Baz1a, Bromodomain adjacent to zinc finger domain protein 1A in Rattus norvegicus

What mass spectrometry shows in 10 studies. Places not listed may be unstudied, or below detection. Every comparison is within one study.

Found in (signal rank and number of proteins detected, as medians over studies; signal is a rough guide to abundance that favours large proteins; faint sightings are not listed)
- spermatocytes | rank 810 of 4300 (1 study)
- spermatids | rank 970 of 4200 (1 study)
- testis | rank 2100 of 4400 (2 studies, 1900 to 2300)
- Sertoli cells | rank 2700 of 4400 (1 study)
- NR8383 cells | rank 3200 of 6000 (1 study)
- primitive heart tube | rank 4900 of 7100 (1 study)
- INS-1E cells | rank 6700 of 10000 (1 study)

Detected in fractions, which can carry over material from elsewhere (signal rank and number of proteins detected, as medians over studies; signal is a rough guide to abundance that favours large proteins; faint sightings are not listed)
- L6 myoblasts, membranes | rank 1000 of 6200 (1 study)

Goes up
- colonic epithelial cells isolated from male Wistar Munich rats | bile acid diet (1% w/w, 10 days) vs control diet | 1.3x (n=5)

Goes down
- membrane-enriched fraction of rat L6 myoblast cell line differentiated into myotubes | 7-day myotubes vs undifferentiated myoblasts | 1.4x (n=3)

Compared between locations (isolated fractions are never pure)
- Rattus norvegicus INS-1E cells | membrane fraction vs total lysate | 2x higher (n=3)
- Rattus norvegicus INS-1E cells | nucleus vs total lysate | 2.7x higher (n=3)
- Rattus norvegicus | testis vs kidney | quantified only in testis (n=4)

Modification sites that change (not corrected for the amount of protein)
- T1332 phosphorylation (F1M4U9): differentiated rat L6 myotubes | hyperosmotic stress vs untreated | 2.2x lower (n=3)
- T697 phosphorylation (F1M4U9): rat cardiac cells in an in vitro model of myocardial hypertrophy and fibrosis | myocardial hypertrophy and fibrosis model vs control | 2.4x lower (n=3)